Tcs3 (Probable tRNA N6-adenosine threonylcarbamoyltransferase), Drosophila melanogaster [Q9VV41]

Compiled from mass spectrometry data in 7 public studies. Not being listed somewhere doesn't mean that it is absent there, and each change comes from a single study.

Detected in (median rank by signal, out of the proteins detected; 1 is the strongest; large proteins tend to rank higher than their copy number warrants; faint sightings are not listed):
- S2R+ cells  rank 1400 of 4200 (1 study)
- preblastoderm embryo extract  rank 1200 of 2500 (1 study)
- head  rank 2900 of 5300 (3 studies, 2400 to 3600)
- whole body  rank 3000 of 4900 (2 studies, 1900 to 4000)
- prepupa  rank 4300 of 6900 (1 study)